# PC 56:6

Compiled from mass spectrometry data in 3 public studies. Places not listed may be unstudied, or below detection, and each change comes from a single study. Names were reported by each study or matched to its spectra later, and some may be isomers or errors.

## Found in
* basal ganglia (Mus musculus); 2 studies
* cerebellum (Mus musculus); 2 studies
* cerebral cortex (Mus musculus); 2 studies
* hippocampus (Mus musculus); 2 studies
* hypothalamus (Mus musculus); 2 studies
* medulla (Mus musculus); 2 studies
* midbrain (Mus musculus); 2 studies
* olfactory bulb (Mus musculus); 2 studies
* pons (Mus musculus); 2 studies
* thalamus (Mus musculus); 2 studies
* brain (Mus musculus); 1 study

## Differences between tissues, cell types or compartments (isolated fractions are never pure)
* olfactory bulb vs cerebral cortex, in brain regions of 92-week-old wild-type C57BL/6N mice: 1.5× lower (n=15)